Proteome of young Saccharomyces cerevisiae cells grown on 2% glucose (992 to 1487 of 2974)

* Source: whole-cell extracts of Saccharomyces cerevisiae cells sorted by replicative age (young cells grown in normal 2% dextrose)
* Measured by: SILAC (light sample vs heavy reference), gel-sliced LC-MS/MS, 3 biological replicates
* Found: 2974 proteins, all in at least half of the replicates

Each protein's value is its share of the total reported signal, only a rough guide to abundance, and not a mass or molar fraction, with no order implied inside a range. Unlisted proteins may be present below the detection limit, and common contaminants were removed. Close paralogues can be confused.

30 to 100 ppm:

| gene | protein |
| --- | --- |
| ABF1 | ARS-binding factor 1 |
| ABP140 | tRNA(Thr) (cytosine(32)-N(3))-methyltransferase |
| ACP1 | Acyl carrier protein, mitochondrial |
| ADE8 | Phosphoribosylglycinamide formyltransferase |
| AIM6 | Altered inheritance of mitochondria protein 6 |
| ALT1 | Alanine aminotransferase, mitochondrial |
| ANP1 | Mannan polymerase II complex ANP1 subunit |
| APD1 | Actin patches distal protein 1 |
| ARC15 | Actin-related protein 2/3 complex subunit 5 |
| ARC18 | Actin-related protein 2/3 complex subunit 3 |
| ARC40 | Actin-related protein 2/3 complex subunit 1 |
| ARD1 | N-terminal acetyltransferase A complex catalytic subunit ARD1 |
| ARL1 | ADP-ribosylation factor-like protein 1 |
| ARP5 | Actin-related protein 5 |
| ATG42 | Vacuolar serine-type carboxypeptidase ATG42 |
| ATP7 | ATP synthase subunit d, mitochondrial |
| AXL1 | Putative protease AXL1 |
| AYR1 | NADPH-dependent 1-acyldihydroxyacetone phosphate reductase |
| BIO5 | 7-keto 8-aminopelargonic acid transporter |
| BNA1 | 3-hydroxyanthranilate 3,4-dioxygenase |
| BNA5 | Kynureninase |
| BPL1 | Biotin--protein ligase |
| BRR2 | Pre-mRNA-splicing helicase BRR2 |
| BUL2 | Ubiquitin ligase-binding protein BUL2 |
| CBC2 | Nuclear cap-binding protein subunit 2 |
| CCR4 | CCR4-Not complex 3'-5'-exoribonuclease subunit Ccr4 |
| CDC55 | Protein phosphatase PP2A regulatory subunit B |
| CET1 | mRNA-capping enzyme subunit beta |
| CEX1 | Cytoplasmic export protein 1 |
| CKB2 | Casein kinase II subunit beta' |
| COQ1 | Hexaprenyl pyrophosphate synthase, mitochondrial |
| COX6 | Cytochrome c oxidase subunit 6, mitochondrial |
| CPA1 | Carbamoyl phosphate synthase arginine-specific small chain |
| CPR7 | Peptidyl-prolyl cis-trans isomerase CYP7 |
| CTF4 | DNA polymerase alpha-binding protein |
| CTR1 | Copper transport protein CTR1 |
| CTR9 | RNA polymerase-associated protein CTR9 |
| CTT1 | Catalase T |
| CUE5 | Ubiquitin-binding protein CUE5 |
| CWP1 | Cell wall protein CWP1 |
| CYB5 | Cytochrome b5 |
| CYC8 | General transcriptional corepressor CYC8 |
| DAP2 | Dipeptidyl aminopeptidase B |
| DBP8 | ATP-dependent RNA helicase DBP8 |
| DDR48 | Stress protein DDR48 |
| DID2 | Vacuolar protein-sorting-associated protein 46 |
| DLD1 | D-lactate dehydrogenase [cytochrome] 1, mitochondrial |
| DOG2 | 2-deoxyglucose-6-phosphate phosphatase 2 |
| DOP1 | Protein DOP1 |
| DOT5 | Peroxiredoxin DOT5 |
| DSK2 | Ubiquitin domain-containing protein DSK2 |
| DUG2 | Probable di- and tripeptidase DUG2 |
| DUS3 | tRNA-dihydrouridine(47) synthase [NAD(P)(+)] |
| DYN1 | Dynein heavy chain, cytoplasmic |
| DYN2 | Dynein light chain 1, cytoplasmic |
| ECM32 | Putative ATP-dependent RNA helicase ECM32 |
| EFM1 | Protein-lysine N-methyltransferase EFM1 |
| EFM5 | Protein-lysine N-methyltransferase EFM5 |
| ELO3 | Fatty acid elongase 3 |
| ELP2 | Elongator complex protein 2 |
| EMP24 | Endosomal protein P24B |
| END3 | Actin cytoskeleton-regulatory complex protein END3 |
| ENT2 | Epsin-2 |
| EPS1 | ER-retained PMA1-suppressing protein 1 |
| ERB1 | Ribosome biogenesis protein ERB1 |
| ERG2 | C-8 sterol isomerase ERG2 |
| ERP2 | Protein ERP2 |
| ERP4 | Protein ERP4 |
| ERV46 | ER-derived vesicles protein ERV46 |
| FMP27 | Protein FMP27, mitochondrial |
| FMP52 | Protein FMP52, mitochondrial |
| FPR1 | FK506-binding protein 1 |
| FRA1 | Putative Xaa-Pro aminopeptidase FRA1 |
| GAR1 | H/ACA ribonucleoprotein complex subunit GAR1 |
| GCD6 | Translation initiation factor eIF2B subunit epsilon |
| GDH2 | NAD-specific glutamate dehydrogenase |
| GET2 | Golgi to ER traffic protein 2 |
| GGC1 | Mitochondrial GTP/GDP carrier protein 1 |
| GIM3 | Prefoldin subunit 4 |
| GIM4 | Prefoldin subunit 2 |
| GIM5 | Prefoldin subunit 5 |
| GLC7 | Serine/threonine-protein phosphatase PP1-2 |
| GLO1 | Glyoxalase I |
| GNA1 | Glucosamine 6-phosphate N-acetyltransferase |
| GNP1 | High-affinity glutamine permease |
| GTB1 | Glucosidase 2 subunit beta |
| GYP7 | GTPase-activating protein GYP7 |
| HCR1 | Eukaryotic translation initiation factor 3 subunit J |
| HEM3 | Porphobilinogen deaminase |
| HIS5 | Histidinol-phosphate aminotransferase |
| HIS6 | 1-(5-phosphoribosyl)-5-[(5-phosphoribosylamino)methylideneamino] imidazole-4-carboxamide isomerase |
| HMO1 | High mobility group protein 1 |
| HMT1 | Protein arginine N-methyltransferase 1 |
| HSP42 | Heat shock protein 42 |
| HXT3 | Low-affinity glucose transporter HXT3 |
| IML2 | Inclusion body clearance protein IML2 |
| IMO32 | Probable alcohol acetyltransferase |
| ISN1 | IMP-specific 5'-nucleotidase 1 |
| IST2 | Increased sodium tolerance protein 2 |
| KEI1 | Inositol phosphorylceramide synthase regulatory subunit KEI1 |
| KEL1 | Kelch repeat-containing protein 1 |
| KIN2 | Serine/threonine-protein kinase KIN2 |
| KIN28 | Serine/threonine-protein kinase KIN28 |
| KRE5 | Killer toxin-resistance protein 5 |
| KRI1 | Protein KRI1 |
| KTR3 | Probable mannosyltransferase KTR3 |
| LAG1 | Ceramide synthase LAG1 |
| LAM1 | Membrane-anchored lipid-binding protein LAM1 |
| LCB4 | Sphingoid long chain base kinase 4 |
| LCP5 | U3 small nucleolar ribonucleoprotein protein LCP5 |
| LEC1 | PX domain-containing protein LEC1 |
| LHP1 | La protein homolog |
| LSM2 | LSM complex subunit LSM2 |
| LSM4 | LSM complex subunit LSM4 |
| LSM7 | LSM complex subunit LSM7 |
| LYP1 | Lysine-specific permease |
| MAM33 | Mitochondrial acidic protein MAM33 |
| MAS1 | Mitochondrial-processing peptidase subunit beta |
| MAS2 | Mitochondrial-processing peptidase subunit alpha |
| MCA1 | Metacaspase-1 |
| MCM3 | DNA replication licensing factor MCM3 |
| MCM4 | DNA replication licensing factor MCM4 |
| MCM6 | DNA replication licensing factor MCM6 |
| MDR1 | GTPase-activating protein GYP2 |
| MET10 | Sulfite reductase [NADPH] flavoprotein component |
| MET12 | Methylenetetrahydrofolate reductase 1 |
| MET18 | DNA repair/transcription protein MET18/MMS19 |
| MET22 | 3'(2'),5'-bisphosphate nucleotidase |
| MGM101 | Mitochondrial genome maintenance protein MGM101 |
| MHP1 | MAP-homologous protein 1 |
| MIC60 | MICOS complex subunit MIC60 |
| MKT1 | Post-transcriptional regulator MKT1 |
| MMS2 | Ubiquitin-conjugating enzyme variant MMS2 |
| MNN9 | Mannan polymerase complexes subunit MNN9 |
| MPD2 | Protein disulfide isomerase MPD2 |
| MRN1 | RNA-binding protein MRN1 |
| MRPL15 | Large ribosomal subunit protein mL57 |
| MRPS5 | Small ribosomal subunit protein uS5m |
| MRS6 | Rab proteins geranylgeranyltransferase component A |
| MSC6 | Meiotic sister-chromatid recombination protein 6, mitochondrial |
| MSN5 | Protein MSN5 |
| MSS51 | Protein MSS51, mitochondrial |
| MTR10 | mRNA transport regulator MTR10 |
| NAB2 | Nuclear polyadenylated RNA-binding protein NAB2 |
| NAB3 | Nuclear polyadenylated RNA-binding protein 3 |
| NAS6 | Probable 26S proteasome regulatory subunit p28 |
| NAT1 | N-terminal acetyltransferase A complex subunit NAT1 |
| NBR9 | Endonuclease NBR9 |
| NDI1 | Rotenone-insensitive NADH-ubiquinone oxidoreductase, mitochondrial |
| NFU1 | NifU-like protein, mitochondrial |
| NIP7 | 60S ribosome subunit biogenesis protein NIP7 |
| NMD3 | 60S ribosomal export protein NMD3 |
| NNR1 | NAD(P)H-hydrate epimerase |
| NNT1 | Protein N-terminal and lysine N-methyltransferase EFM7 |
| NOP12 | Nucleolar protein 12 |
| NOP2 | 25S rRNA (cytosine(2870)-C(5))-methyltransferase |
| NOP7 | Pescadillo homolog |
| NPA3 | GPN-loop GTPase 1 |
| NPL4 | Nuclear protein localization protein 4 |
| NSP1 | Nucleoporin NSP1 |
| NSR1 | Nuclear localization sequence-binding protein |
| NUP1 | Nucleoporin NUP1 |
| NUP145 | Nucleoporin NUP145 |
| NUP170 | Nucleoporin NUP170 |
| NUP57 | Nucleoporin NUP57 |
| NUP60 | Nucleoporin NUP60 |
| NUP85 | Nucleoporin NUP85 |
| NUT1 | Mediator of RNA polymerase II transcription subunit 5 |
| OM45 | Mitochondrial outer membrane protein OM45 |
| PAM16 | Mitochondrial import inner membrane translocase subunit TIM16 |
| PAM17 | Presequence translocated-associated motor subunit PAM17, mitochondrial |
| PAN6 | Pantoate--beta-alanine ligase |
| PBY1 | Probable tubulin--tyrosine ligase PBY1 |
| PDR1 | Transcription factor PDR1 |
| PDR15 | ATP-dependent permease PDR15 |
| PFD1 | Prefoldin subunit 1 |
| PHO8 | Repressible alkaline phosphatase |
| PHO85 | Cyclin-dependent protein kinase PHO85 |
| PHS1 | Very-long-chain (3R)-3-hydroxyacyl-CoA dehydratase PHS1 |
| PMT4 | Dolichyl-phosphate-mannose--protein mannosyltransferase 4 |
| PMU1 | Probable phosphoglycerate mutase PMU1 |
| PNO1 | Pre-rRNA-processing protein PNO1 |
| POP6 | Ribonucleases P/MRP protein subunit POP6 |
| PRE4 | Proteasome subunit beta type-7 |
| PRO1 | Glutamate 5-kinase |
| PRS4 | Ribose-phosphate pyrophosphokinase 4 |
| PSK1 | Serine/threonine-protein kinase PSK1 |
| PTC3 | Protein phosphatase 2C homolog 3 |
| PTC7 | Protein phosphatase 2C homolog 7, mitochondrial |
| PTP3 | Tyrosine-protein phosphatase 3 |
| PUF6 | Pumilio homology domain family member 6 |
| PUS1 | tRNA pseudouridine synthase 1 |
| QCR7 | Cytochrome b-c1 complex subunit 7, mitochondrial |
| RAD23 | UV excision repair protein RAD23 |
| RAP1 | DNA-binding protein RAP1 |
| RAT1 | 5'-3' exoribonuclease 2 |
| RBL2 | Tubulin-specific chaperone A |
| RCF2 | Respiratory supercomplex factor 2, mitochondrial |
| RDL1 | Thiosulfate:glutathione sulfurtransferase |
| REB1 | DNA-binding protein REB1 |
| RET1 | DNA-directed RNA polymerase III subunit RPC2 |
| RET3 | Coatomer subunit zeta |
| RIB3 | 3,4-dihydroxy-2-butanone 4-phosphate synthase |
| RIM11 | Serine/threonine-protein kinase RIM11/MSD1 |
| RIP1 | Cytochrome b-c1 complex subunit Rieske, mitochondrial |
| RPA12 | DNA-directed RNA polymerase I subunit RPA12 |
| RPA43 | DNA-directed RNA polymerase I subunit RPA43 |
| RPC82 | DNA-directed RNA polymerase III subunit RPC3 |
| RPL36A | Large ribosomal subunit protein eL36A |
| RPL37A | Large ribosomal subunit protein eL37A |
| RPL37B | Large ribosomal subunit protein eL37B |
| RPS26B | Small ribosomal subunit protein eS26B |
| RRB1 | Ribosome assembly protein RRB1 |
| RRD2 | Serine/threonine-protein phosphatase 2A activator 2 |
| RRS1 | Regulator of ribosome biosynthesis |
| RSM23 | Small ribosomal subunit protein mS29 |
| RTG2 | Retrograde regulation protein 2 |
| SAP155 | SIT4-associating protein SAP155 |
| SAP190 | SIT4-associating protein SAP190 |
| SBH2 | Protein transport protein SBH2 |
| SCC4 | MAU2 chromatid cohesion factor homolog |
| SCH9 | Serine/threonine-protein kinase SCH9 |
| SCW4 | Probable family 17 glucosidase SCW4 |
| SDH1 | Succinate dehydrogenase [ubiquinone] flavoprotein subunit, mitochondrial |
| SDH2 | Succinate dehydrogenase [ubiquinone] iron-sulfur subunit, mitochondrial |
| SEC1 | Protein transport protein SEC1 |
| SEC15 | Exocyst complex component SEC15 |
| SEC5 | Exocyst complex component SEC5 |
| SEC61 | Protein transport protein SEC61 |
| SET1 | Histone-lysine N-methyltransferase, H3 lysine-4 specific |
| SET2 | Histone-lysine N-methyltransferase, H3 lysine-36 specific |
| SKI8 | Antiviral protein SKI8 |
| SMC1 | Structural maintenance of chromosomes protein 1 |
| SMC3 | Structural maintenance of chromosomes protein 3 |
| SMC4 | Structural maintenance of chromosomes protein 4 |
| SMC6 | Structural maintenance of chromosomes protein 6 |
| SNC2 | Synaptobrevin homolog 2 |
| SNF4 | 5'-AMP-activated protein kinase subunit gamma |
| SNQ2 | Protein SNQ2 |
| SOL2 | 6-phosphogluconolactonase-like protein 2 |
| SOP4 | Protein SOP4 |
| SPC2 | Signal peptidase complex subunit 2 |
| SPC3 | Signal peptidase complex subunit 3 |
| SPE2 | S-adenosylmethionine decarboxylase proenzyme |
| SPT5 | Transcription elongation factor SPT5 |
| SQT1 | Ribosome assembly protein SQT1 |
| SRB4 | Mediator of RNA polymerase II transcription subunit 17 |
| SRM1 | Guanine nucleotide exchange factor SRM1 |
| SRP54 | Signal recognition particle subunit SRP54 |
| SSH1 | Sec sixty-one protein homolog |
| STE2 | Pheromone alpha factor receptor |
| SUI3 | Eukaryotic translation initiation factor 2 subunit beta |
| SUR2 | Sphingolipid C4-hydroxylase SUR2 |
| SWH1 | Oxysterol-binding protein homolog 1 |
| SWP82 | SWI/SNF global transcription activator complex subunit SWP82 |
| SYP1 | Suppressor of yeast profilin deletion |
| TAE1 | Alpha N-terminal protein methyltransferase 1 |
| TAF14 | Transcription initiation factor TFIID subunit 14 |
| TDA10 | Probable ATP-dependent kinase TDA10 |
| TED1 | Protein TED1 |
| TIF11 | Eukaryotic translation initiation factor 1A |
| TIM13 | Mitochondrial import inner membrane translocase subunit TIM13 |
| TIM18 | Mitochondrial import inner membrane translocase subunit TIM18 |
| TIM44 | Mitochondrial import inner membrane translocase subunit TIM44 |
| TMA20 | Translation machinery-associated protein 20 |
| TOM1 | E3 ubiquitin-protein ligase TOM1 |
| TOR1 | Serine/threonine-protein kinase TOR1 |
| TRA1 | SAGA complex/NuA4 acetyltransferase complex subunit TRA1 |
| TRM5 | tRNA (guanine(37)-N(1))-methyltransferase |
| TRS120 | Trafficking protein particle complex II-specific subunit 120 |
| TUB3 | Tubulin alpha-3 chain |
| TY1B-BL | Transposon Ty1-BL Gag-Pol polyprotein |
| TY2B-F/TY2B-GR2/TY2B-C/… | Transposon Ty2-F Gag-Pol polyprotein |
| TYW3 | tRNA wybutosine-synthesizing protein 3 |
| UBC9 | SUMO-conjugating enzyme UBC9 |
| UBR1 | E3 ubiquitin-protein ligase UBR1 |
| URB1 | Nucleolar pre-ribosomal-associated protein 1 |
| UTP10 | U3 small nucleolar RNA-associated protein 10 |
| UTP22 | U3 small nucleolar RNA-associated protein 22 |
| UTP8 | U3 small nucleolar RNA-associated protein 8 |
| UTR4 | Enolase-phosphatase E1 |
| VID27 | Vacuolar import and degradation protein 27 |
| VMA7 | V-type proton ATPase subunit F |
| VPS21 | Vacuolar protein sorting-associated protein 21 |
| VPS4 | Vacuolar protein sorting-associated protein 4 |
| VPS45 | Vacuolar protein sorting-associated protein 45 |
| VPS74 | Vacuolar protein sorting-associated protein 74 |
| VTC3 | Vacuolar transporter chaperone 3 complex subunit 3 |
| VTI1 | t-SNARE VTI1 |
| YBR053C | Uncharacterized protein YBR053C |
| YCK2 | Casein kinase I homolog 2 |
| YDL086W | Putative carboxymethylenebutenolidase |
| YER134C | Putative magnesium-dependent phosphatase YER134C |
| YET1 | Endoplasmic reticulum transmembrane protein 1 |
| YET3 | Endoplasmic reticulum transmembrane protein 3 |
| YFR016C | Uncharacterized protein YFR016C |
| YGR210C | Uncharacterized GTP-binding protein YGR210C |
| YJU3 | Monoglyceride lipase |
| YKU70 | ATP-dependent DNA helicase II subunit 1 |
| YLL032C | KH domain-containing protein YLL032C |
| YLR287C | Uncharacterized protein YLR287C |
| YLR413W | Cell membrane protein YLR413W |
| YME2 | Mitochondrial escape protein 2 |
| YMR196W | Uncharacterized protein YMR196W |
| YNR021W | UPF0674 endoplasmic reticulum membrane protein YNR021W |
| YOR283W | Broad-specificity phosphatase YOR283W |
| YPR127W | Putative pyridoxal reductase |
| YPT6 | GTP-binding protein YPT6 |
| YRB2 | Ran-specific GTPase-activating protein 2 |
| YSA1 | ADP-ribose pyrophosphatase |
| YTM1 | Ribosome biogenesis protein YTM1 |
| ZTA1 | Probable quinone oxidoreductase |

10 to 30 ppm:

| gene | protein |
| --- | --- |
| ADD66 | Proteasome assembly chaperone 2 |
| AFG1 | Protein AFG1 |
| AIM39 | Altered inheritance of mitochondria protein 39, mitochondrial |
| AIM41 | Altered inheritance of mitochondria protein 41, mitochondrial |
| ALE1 | Lysophospholipid acyltransferase |
| ARE2 | Sterol O-acyltransferase 2 |
| ARG8 | Acetylornithine aminotransferase, mitochondrial |
| ARH1 | Probable NADPH:adrenodoxin oxidoreductase, mitochondrial |
| ARP4 | Actin-related protein 4 |
| ARP7 | Actin-related protein 7 |
| AST1 | Protein AST1 |
| ATG2 | Autophagy-related protein 2 |
| ATP20 | ATP synthase subunit g, mitochondrial |
| AVL9 | Late secretory pathway protein AVL9 |
| BAR1 | Barrierpepsin |
| BZZ1 | Protein BZZ1 |
| CAB3 | Coenzyme A biosynthesis protein 3 |
| CAB4 | Phosphopantetheine adenylyltransferase |
| CAK1 | Serine/threonine-protein kinase CAK1 |
| CCA1 | CCA tRNA nucleotidyltransferase, mitochondrial |
| CDC31 | Cell division control protein 31 |
| CDC8 | Thymidylate kinase |
| CFD1 | Cytosolic Fe-S cluster assembly factor CFD1 |
| CHK1 | Serine/threonine-protein kinase CHK1 |
| CIC1 | Proteasome-interacting protein CIC1 |
| CIN8 | Kinesin-like protein CIN8 |
| CMK2 | Calcium/calmodulin-dependent protein kinase II |
| COG8 | Conserved oligomeric Golgi complex subunit 8 |
| COX15 | Heme A synthase COX15 |
| COX5B | Cytochrome c oxidase subunit 5B, mitochondrial |
| CRH1 | Congo red hypersensitive protein 1 |
| DAS2 | Putative uridine kinase DAS2 |
| DCP2 | m7GpppN-mRNA hydrolase |
| DDI1 | DNA damage-inducible protein 1 |
| DNF1 | Phospholipid-transporting ATPase DNF1 |
| DPH2 | 2-(3-amino-3-carboxypropyl)histidine synthase subunit 2 |
| DPH6 | Diphthine--ammonia ligase |
| DSD1 | D-serine dehydratase |
| EKI1 | Ethanolamine kinase |
| EMP70 | Transmembrane 9 superfamily member 1 |
| ENA2 | Sodium/potassium exporting P-type ATPase 2 |
| ERG12 | Mevalonate kinase |
| ERG3 | Delta(7)-sterol 5(6)-desaturase ERG3 |
| FAP7 | Adenylate kinase isoenzyme 6 homolog FAP7 |
| FAT1 | Very long-chain fatty acid transport protein |
| FDC1 | Ferulic acid decarboxylase 1 |
| FET5 | Iron transport multicopper oxidase FET5 |
| FSF1 | Sideroflexin FSF1 |
| FSH3 | Family of serine hydrolases 3 |
| GBP2 | Serine/arginine (SR)-type shuttling mRNA binding protein GBP2 |
| GET1 | Golgi to ER traffic protein 1 |
| GIR2 | Protein GIR2 |
| GOR1 | Glyoxylate reductase 1 |
| GOS1 | Golgi SNAP receptor complex member 1 |
| GPA1 | Guanine nucleotide-binding protein alpha-1 subunit |
| GPI16 | GPI transamidase component GPI16 |
| GPI17 | GPI transamidase component GPI17 |
| GPM2 | Phosphoglycerate mutase 2 |
| GPT2 | Glycerol-3-phosphate O-acyltransferase 2 |
| GRX5 | Monothiol glutaredoxin-5, mitochondrial |
| GSH1 | Glutamate--cysteine ligase |
| GUT2 | Glycerol-3-phosphate dehydrogenase, mitochondrial |
| HAL5 | Serine/threonine-protein kinase HAL5 |
| HAS1 | ATP-dependent RNA helicase HAS1 |
| HIS2 | Histidinol-phosphatase |
| HOC1 | Putative glycosyltransferase HOC1 |
| HRK1 | Serine/threonine-protein kinase HRK1 |
| HSH49 | Protein HSH49 |
| HTZ1 | Histone H2A.Z |
| IAH1 | Isoamyl acetate-hydrolyzing esterase |
| IBA57 | Iron-sulfur cluster assembly factor IBA57, mitochondrial |
| IMP2 | Mitochondrial inner membrane protease subunit 2 |
| INO1 | Inositol-3-phosphate synthase |
| ISW2 | ISWI chromatin-remodeling complex ATPase ISW2 |
| IXR1 | Intrastrand cross-link recognition protein |
| KAP120 | Importin beta-like protein KAP120 |
| KAP122 | Importin beta-like protein KAP122 |
| KEX1 | Pheromone-processing carboxypeptidase KEX1 |
| KTR4 | Probable mannosyltransferase KTR4 |
| LEM3 | Phospholipid-transporting ATPase accessory subunit LEM3 |
| MAP2 | Methionine aminopeptidase 2 |
| MCM2 | DNA replication licensing factor MCM2 |
| MEX67 | mRNA export factor MEX67 |
| MGM1 | Dynamin-like GTPase MGM1, mitochondrial |
| MIA40 | Mitochondrial intermembrane space import and assembly protein 40 |
| MNP1 | Large ribosomal subunit protein bL12m |
| MON2 | Protein MON2 |
| MOT1 | TATA-binding protein-associated factor MOT1 |
| MRPL19 | Large ribosomal subunit protein uL11m |
| MRPL9 | Large ribosomal subunit protein uL3m |
| NAM2 | Leucine--tRNA ligase, mitochondrial |
| NAM7 | ATP-dependent helicase NAM7 |
| NGG1 | SAGA complex subunit NGG1 |
| NHP2 | H/ACA ribonucleoprotein complex subunit NHP2 |
| NOP10 | H/ACA ribonucleoprotein complex subunit NOP10 |
| NRD1 | Protein NRD1 |
| NSL1 | Kinetochore-associated protein NSL1 |
| NUG1 | Nuclear GTP-binding protein NUG1 |
| NUP157 | Nucleoporin NUP157 |
| ODC2 | Mitochondrial 2-oxodicarboxylate carrier 2 |
| OM14 | Mitochondrial outer membrane protein OM14 |
| OSH2 | Oxysterol-binding protein homolog 2 |
| OSM1 | Fumarate reductase 2 |
| PAC10 | Prefoldin subunit 3 |
| PAN2 | PAN2-PAN3 deadenylation complex catalytic subunit PAN2 |
| PBA1 | Proteasome chaperone 1 |
| PCC1 | EKC/KEOPS complex subunit PCC1 |
| PET10 | Protein PET10 |
| PFF1 | Vacuolar membrane protease |
| PGD1 | Mediator of RNA polymerase II transcription subunit 3 |
| PHO81 | Phosphate system positive regulatory protein PHO81 |
| PHO87 | Inorganic phosphate transporter PHO87 |
| PIS1 | CDP-diacylglycerol--inositol 3-phosphatidyltransferase |
| PKC1 | Protein kinase C-like 1 |
| PLB1 | Lysophospholipase 1 |
| PLP2 | Phosducin-like protein 2 |
| PNP1 | Purine nucleoside phosphorylase |
| POL5 | rDNA transcriptional regulator POL5 |
| PRP6 | Pre-mRNA-splicing factor 6 |
| PRX1 | Peroxiredoxin PRX1, mitochondrial |
| PUF3 | mRNA-binding protein PUF3 |
| PWP1 | Periodic tryptophan protein 1 |
| RBK1 | Ribokinase |
| RDL2 | Thiosulfate sulfurtransferase RDL2, mitochondrial |
| RHO2 | GTP-binding protein RHO2 |
| RLP7 | Ribosome biogenesis protein RLP7 |
| RMD9 | RNA-binding protein RMD9, mitochondrial |
| RNQ1 | [PIN+] prion protein RNQ1 |
| RPL13A | Large ribosomal subunit protein eL13A |
| RPO41 | DNA-directed RNA polymerase, mitochondrial |
| RPP1 | Ribonuclease P/MRP protein subunit RPP1 |
| RPS9A | Small ribosomal subunit protein uS4A |
| RPT3 | 26S proteasome regulatory subunit 6B homolog |
| RRP9 | Ribosomal RNA-processing protein 9 |
| RSC4 | Chromatin structure-remodeling complex subunit RSC4 |
| RUP1 | UBA domain-containing protein RUP1 |
| SDH3 | Succinate dehydrogenase [ubiquinone] cytochrome b subunit, mitochondrial |
| SDS24 | Protein SDS24 |
| SER33 | D-3-phosphoglycerate dehydrogenase 2 |
| SFB2 | SED5-binding protein 2 |
| SLA1 | Actin cytoskeleton-regulatory complex protein SLA1 |
| SLC1 | 1-acyl-sn-glycerol-3-phosphate acyltransferase |
| SNF7 | Vacuolar-sorting protein SNF7 |
| SNX3 | Sorting nexin-3 |
| SPC1 | Signal peptidase complex subunit 1 |
| SPC110 | Spindle pole body component 110 |
| SPT15 | TATA-box-binding protein |
| SPT8 | SAGA complex subunit SPT8 |
| SRP40 | Suppressor protein SRP40 |
| SSA3 | Heat shock protein SSA3 |
| SSP120 | Protein SSP120 |
| SSQ1 | Iron-sulfur cluster biogenesis chaperone, mitochondrial |
| STE24 | CAAX prenyl protease 1 |
| STE4 | Guanine nucleotide-binding protein subunit beta |
| STT4 | Phosphatidylinositol 4-kinase STT4 |
| THI80 | Thiamine pyrophosphokinase |
| TOS1 | Probable circularly permuted 1,3-beta-glucanase TOS1 |
| TPK1 | cAMP-dependent protein kinase type 1 |
| TRM7 | tRNA (cytidine(32)/guanosine(34)-2'-O)-methyltransferase |
| TRM732 | tRNA (32-2'-O)-methyltransferase regulator TRM732 |
| TRM82 | tRNA (guanine-N(7)-)-methyltransferase non-catalytic subunit TRM82 |
| TRX3 | Thioredoxin-3, mitochondrial |
| TRZ1 | Ribonuclease Z |
| UBA4 | Adenylyltransferase and sulfurtransferase UBA4 |
| UBP12 | Ubiquitin carboxyl-terminal hydrolase 12 |
| UBP14 | Ubiquitin carboxyl-terminal hydrolase 14 |
| UTP13 | U3 small nucleolar RNA-associated protein 13 |
| UTP15 | U3 small nucleolar RNA-associated protein 15 |
| VAN1 | Mannan polymerase I complex VAN1 subunit |
| VPS17 | Vacuolar protein sorting-associated protein 17 |
| XKS1 | Xylulose kinase |
| XPT1 | Xanthine phosphoribosyltransferase 1 |
| YGL039W | Putative uncharacterized oxidoreductase YGL039W |
| YGR111W | Uncharacterized protein YGR111W |
| YGR250C | Uncharacterized RNA-binding protein YGR250C |
| YHI9 | Uncharacterized isomerase YHI9 |
| YIM1 | Protein YIM1 |
| YKR070W | Mitochondrial hydrolase YKR070W |
| YLR352W | F-box protein YLR352W |
| YML079W | Uncharacterized protein YML079W |
| YMR074C | Uncharacterized protein YMR074C |
| YMR124W | Uncharacterized protein YMR124W |
| YPR063C | Uncharacterized protein YPR063C |
| YPR172W | Pyridoxamine 5'-phosphate oxidase homolog |